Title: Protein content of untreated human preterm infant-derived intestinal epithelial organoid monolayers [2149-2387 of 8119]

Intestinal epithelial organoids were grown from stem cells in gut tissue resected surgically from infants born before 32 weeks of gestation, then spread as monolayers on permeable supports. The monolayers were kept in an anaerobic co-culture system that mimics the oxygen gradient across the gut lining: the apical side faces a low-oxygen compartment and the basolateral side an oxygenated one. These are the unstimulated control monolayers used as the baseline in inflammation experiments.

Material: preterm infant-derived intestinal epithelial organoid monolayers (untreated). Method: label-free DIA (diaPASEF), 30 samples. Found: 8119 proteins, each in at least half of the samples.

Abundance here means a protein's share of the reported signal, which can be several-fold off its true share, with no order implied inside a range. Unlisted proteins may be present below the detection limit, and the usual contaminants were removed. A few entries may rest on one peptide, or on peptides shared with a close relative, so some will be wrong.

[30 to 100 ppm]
Gene	Protein
A1CF	APOBEC1 complementation factor
ACAD10	Acyl-CoA dehydrogenase family member 10
ADGRG6	Adhesion G-protein coupled receptor G6
ADPGK	ADP-dependent glucokinase
ADRM1	Proteasomal ubiquitin receptor ADRM1
ANK3	Ankyrin-3
ANXA6	Annexin A6
AP1M1	AP-1 complex subunit mu-1
ARG2	Arginase-2, mitochondrial
ARHGEF7	Rho guanine nucleotide exchange factor 7
ARSL	Arylsulfatase L
ATP2C1	Calcium-transporting ATPase type 2C member 1
ATP6V0A1	V-type proton ATPase 116 kDa subunit a 1
ATP6V1C1	V-type proton ATPase subunit C 1
C1GALT1	Glycoprotein-N-acetylgalactosamine 3-beta-galactosyltransferase 1
C8orf82	UPF0598 protein C8orf82
CARS1	Cysteine--tRNA ligase, cytoplasmic
CASP7	Caspase-7
CC2D1A	Coiled-coil and C2 domain-containing protein 1A
CC2D1B	Coiled-coil and C2 domain-containing protein 1B
CDC5L	Cell division cycle 5-like protein
CDC73	Parafibromin
CDK18	Cyclin-dependent kinase 18
CHAMP1	Chromosome alignment-maintaining phosphoprotein 1
CHD4	Chromodomain-helicase-DNA-binding protein 4
CHMP3	Charged multivesicular body protein 3
CHMP6	Charged multivesicular body protein 6
CHP1	Calcineurin B homologous protein 1
CHPT1	Cholinephosphotransferase 1
CHTOP	Chromatin target of PRMT1 protein
CISD3	CDGSH iron-sulfur domain-containing protein 3, mitochondrial
CLIC5	Chloride intracellular channel protein 5
CLPTM1	Putative lipid scramblase CLPTM1
CLPTM1L	Lipid scramblase CLPTM1L
CLU	Clusterin
CLYBL	Citramalyl-CoA lyase, mitochondrial
COG7	Conserved oligomeric Golgi complex subunit 7
COPG2	Coatomer subunit gamma-2
COPS4	COP9 signalosome complex subunit 4
COX6A1	Cytochrome c oxidase subunit 6A1, mitochondrial
CPO	Carboxypeptidase O
CPSF2	Cleavage and polyadenylation specificity factor subunit 2
CRYBG1	Beta/gamma crystallin domain-containing protein 1
CSK	Tyrosine-protein kinase CSK
CTNNBL1	Beta-catenin-like protein 1
CUL4B	Cullin-4B
CYB5R1	NADH-cytochrome b5 reductase 1
DBT	Lipoamide acyltransferase component of branched-chain alpha-keto acid dehydrogenase complex, mitochondrial
DCAF8	DDB1- and CUL4-associated factor 8
DCTN6	Dynactin subunit 6
DDR1	Epithelial discoidin domain-containing receptor 1
DDX41	Probable ATP-dependent RNA helicase DDX41
DNAJA3	DnaJ homolog subfamily A member 3, mitochondrial
DRG1	Developmentally-regulated GTP-binding protein 1
DYNC1LI1	Cytoplasmic dynein 1 light intermediate chain 1
ECHDC3	Enoyl-CoA hydratase domain-containing protein 3, mitochondrial
EEA1	Early endosome antigen 1
EFNB2	Ephrin-B2
EMD	Emerin
ENTPD8	Ectonucleoside triphosphate diphosphohydrolase 8
EVPL	Envoplakin
EXOC8	Exocyst complex component 8
FAM114A1	Protein NOXP20
FAM3D	Protein FAM3D
FAM91A1	Protein FAM91A1
FDX1	Adrenodoxin, mitochondrial
FEN1	Flap endonuclease 1
GALNT12	Polypeptide N-acetylgalactosaminyltransferase 12
GAMT	Guanidinoacetate N-methyltransferase
GBA2	Non-lysosomal glucosylceramidase
GCN1	Stalled ribosome sensor GCN1
GIPC2	PDZ domain-containing protein GIPC2
GNPAT	Dihydroxyacetone phosphate acyltransferase
GNPDA1	Glucosamine-6-phosphate deaminase 1
GPAA1	GPI-anchor transamidase component GPAA1
GSDME	Gasdermin-E
GYS1	Glycogen [starch] synthase, muscle
H6PD	GDH/6PGL endoplasmic bifunctional protein
HAGH	Hydroxyacylglutathione hydrolase, mitochondrial
HCCS	Holocytochrome c-type synthase
HECTD3	E3 ubiquitin-protein ligase HECTD3
HIGD2A	HIG1 domain family member 2A, mitochondrial
HNRNPLL	Heterogeneous nuclear ribonucleoprotein L-like
HSPH1	Heat shock protein 105 kDa
IMPA1	Inositol monophosphatase 1
INPP1	Inositol polyphosphate 1-phosphatase
INPP4B	Inositol polyphosphate 4-phosphatase type II
ISOC1	Isochorismatase domain-containing protein 1
ITPK1	Inositol-tetrakisphosphate 1-kinase
KPNA4	Importin subunit alpha-3
KPNA6	Importin subunit alpha-7
LAMTOR1	Ragulator complex protein LAMTOR1
LCN2	Neutrophil gelatinase-associated lipocalin
LDHD	Probable D-lactate dehydrogenase, mitochondrial
LEO1	RNA polymerase-associated protein LEO1
LRRC47	Leucine-rich repeat-containing protein 47
LRRC75A	Leucine-rich repeat-containing protein 75A
LSM4	U6 snRNA-associated Sm-like protein LSm4
LSM8	U6 snRNA-associated Sm-like protein LSm8
LUZP1	Leucine zipper protein 1
LZIC	Protein LZIC
MAP7	Ensconsin
MARK2	Serine/threonine-protein kinase MARK2
MCM7	DNA replication licensing factor MCM7
MGAT4B	Alpha-1,3-mannosyl-glycoprotein 4-beta-N-acetylglucosaminyltransferase B
MICAL2	[F-actin]-monooxygenase MICAL2
MICU2	Calcium uptake protein 2, mitochondrial
MPZL1	Myelin protein zero-like protein 1
MRPL11	Large ribosomal subunit protein uL11m
MRPL16	Large ribosomal subunit protein uL16m
MRPL27	Large ribosomal subunit protein bL27m
MRPL28	Large ribosomal subunit protein bL28m
MRPL44	Large ribosomal subunit protein mL44
MRPL47	Large ribosomal subunit protein uL29m
MRPL49	Large ribosomal subunit protein mL49
MRPL55	Large ribosomal subunit protein mL55
MRPS16	Small ribosomal subunit protein bS16m
MRPS21	Small ribosomal subunit protein bS21m
MRPS25	Small ribosomal subunit protein mS25
MRPS28	Small ribosomal subunit protein bS1m
MRPS5	Small ribosomal subunit protein uS5m
MRPS7	Small ribosomal subunit protein uS7m
MT-ND5	NADH-ubiquinone oxidoreductase chain 5
MTHFD1L	Monofunctional C1-tetrahydrofolate synthase, mitochondrial
MVB12A	Multivesicular body subunit 12A
NAGLU	Alpha-N-acetylglucosaminidase
NAPG	Gamma-soluble NSF attachment protein
NAXE	NAD(P)H-hydrate epimerase
NDUFB6	NADH dehydrogenase [ubiquinone] 1 beta subcomplex subunit 6
NEK9	Serine/threonine-protein kinase Nek9
NENF	Neudesin
NIPSNAP3A	Protein NipSnap homolog 3A
NOG	Noggin
NOS1AP	Carboxyl-terminal PDZ ligand of neuronal nitric oxide synthase protein
NUDT19	Acyl-coenzyme A diphosphatase NUDT19
NUP107	Nuclear pore complex protein Nup107
NUP188	Nucleoporin NUP188
NUP205	Nuclear pore complex protein Nup205
NUP210	Nuclear pore membrane glycoprotein 210
NUP54	Nucleoporin p54
OAF	Out at first protein homolog
OPA1	Dynamin-like GTPase OPA1, mitochondrial
OSGEP	tRNA N6-adenosine threonylcarbamoyltransferase
OSTF1	Osteoclast-stimulating factor 1
P2RX4	P2X purinoceptor 4
PCCA	Propionyl-CoA carboxylase alpha chain, mitochondrial
PCNA	Proliferating cell nuclear antigen
PCYT1A	Choline-phosphate cytidylyltransferase A
PDAP1	28 kDa heat- and acid-stable phosphoprotein
PDIA5	Protein disulfide-isomerase A5
PEX14	Peroxisomal membrane protein PEX14
PFKFB2	6-phosphofructo-2-kinase/fructose-2,6-bisphosphatase 2
PHPT1	14 kDa phosphohistidine phosphatase
PIGS	GPI-anchor transamidase component PIGS
PITPNA	Phosphatidylinositol transfer protein alpha isoform
PLD1	Phospholipase D1
PLEKHA7	Pleckstrin homology domain-containing family A member 7
PLRG1	Pleiotropic regulator 1
PLXNB1	Plexin-B1
PMPCB	Mitochondrial-processing peptidase subunit beta
PNPT1	Polyribonucleotide nucleotidyltransferase 1, mitochondrial
POGLUT1	Protein O-glucosyltransferase 1
PPFIA1	Liprin-alpha-1
PPIF	Peptidyl-prolyl cis-trans isomerase F, mitochondrial
PPIH	Peptidyl-prolyl cis-trans isomerase H
PPP1CC	Serine/threonine-protein phosphatase PP1-gamma catalytic subunit
PPP4R1	Serine/threonine-protein phosphatase 4 regulatory subunit 1
PRKD2	Serine/threonine-protein kinase D2
PRPF38B	Pre-mRNA-splicing factor 38B
PRXL2B	Prostamide/prostaglandin F synthase
PSMD9	26S proteasome non-ATPase regulatory subunit 9
PTGES2	Prostaglandin E synthase 2
PTGFRN	Prostaglandin F2 receptor negative regulator
PTPA	Serine/threonine-protein phosphatase 2A activator
PXN	Paxillin
RANBP2	E3 SUMO-protein ligase RanBP2
RBBP4	Histone-binding protein RBBP4
RIC8A	Chaperone Ric-8A
ROCK2	Rho-associated protein kinase 2
RPS4Y1	Small ribosomal subunit protein eS4, Y isoform 1
S100A13	Protein S100-A13
SART3	Spliceosome associated factor 3, U4/U6 recycling protein
SCO2	Protein SCO2 homolog, mitochondrial
SDCBP	Syntenin-1
SEC16A	Protein transport protein Sec16A
SELENOT	Thioredoxin reductase-like selenoprotein T
SEPTIN10	Septin-10
SH3BGRL	Adapter SH3BGRL
SH3KBP1	SH3 domain-containing kinase-binding protein 1
SLAIN2	SLAIN motif-containing protein 2
SLC12A7	Solute carrier family 12 member 7
SLC17A5	Sialin
SLC25A12	Electrogenic aspartate/glutamate antiporter SLC25A12, mitochondrial
SLC29A1	Equilibrative nucleoside transporter 1
SLC35F5	Solute carrier family 35 member F5
SLC51A	Organic solute transporter subunit alpha
SMARCA5	SWI/SNF-related matrix-associated actin-dependent regulator of chromatin subfamily A member 5
SMC1A	Structural maintenance of chromosomes protein 1A
SMG1	Serine/threonine-protein kinase SMG1
SMU1	WD40 repeat-containing protein SMU1
SNX1	Sorting nexin-1
SNX12	Sorting nexin-12
SPAG9	C-Jun-amino-terminal kinase-interacting protein 4
SRP72	Signal recognition particle subunit SRP72
SRPRA	Signal recognition particle receptor subunit alpha
SRRT	Serrate RNA effector molecule homolog
STAM	Signal transducing adapter molecule 1
STAU1	Double-stranded RNA-binding protein Staufen homolog 1
TAP1	Antigen peptide transporter 1
TAPBPL	Tapasin-related protein
TBC1D23	TBC1 domain family member 23
TGOLN2	Trans-Golgi network integral membrane protein 2
THRAP3	Thyroid hormone receptor-associated protein 3
TIAL1	Nucleolysin TIAR
TIPRL	TIP41-like protein
TLE3	Transducin-like enhancer protein 3
TMEM126A	Transmembrane protein 126A
TMEM256	Transmembrane protein 256
TMEM68	DGAT1/2-independent enzyme synthesizing storage lipids
TMEM70	Transmembrane protein 70, mitochondrial
TRA2A	Transformer-2 protein homolog alpha
TRNT1	CCA tRNA nucleotidyltransferase 1, mitochondrial
TRRAP	Transformation/transcription domain-associated protein
TUBA1A	Tubulin alpha-1A chain
TXN2	Thioredoxin, mitochondrial
UBA6	Ubiquitin-like modifier-activating enzyme 6
UBR4	E3 ubiquitin-protein ligase UBR4
UCHL3	Ubiquitin carboxyl-terminal hydrolase isozyme L3
UFD1	Ubiquitin recognition factor in ER-associated degradation protein 1
UGT1A1	UDP-glucuronosyltransferase 1A1
USH1C	Harmonin
UTRN	Utrophin
VPS25	Vacuolar protein-sorting-associated protein 25
VPS54	Vacuolar protein sorting-associated protein 54
WBP2	WW domain-binding protein 2
XPO7	Exportin-7
XRN2	5'-3' exoribonuclease 2
YKT6	Synaptobrevin homolog YKT6
ZC3H11A	Zinc finger CCCH domain-containing protein 11A